PP_5202 (Cell division protein ZapA), Pseudomonas putida [Q88CH9]

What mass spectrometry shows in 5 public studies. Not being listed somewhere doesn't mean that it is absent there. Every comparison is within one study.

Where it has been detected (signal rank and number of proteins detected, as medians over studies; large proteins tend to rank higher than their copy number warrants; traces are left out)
cultured cells: no. 1200 of 2100 (5 studies, 1000 to 1500)

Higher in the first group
0.2 mM NaF vs no NaF in crcB deletion [Pseudomonas putida KT2440 cells in early exponential growth]: 1.7-fold (n=3)

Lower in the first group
isoprenol vs no isoprenol [Pseudomonas putida KT2440 strain HGL0638 cultured in M9 glucose medium]: 6-fold (n=3)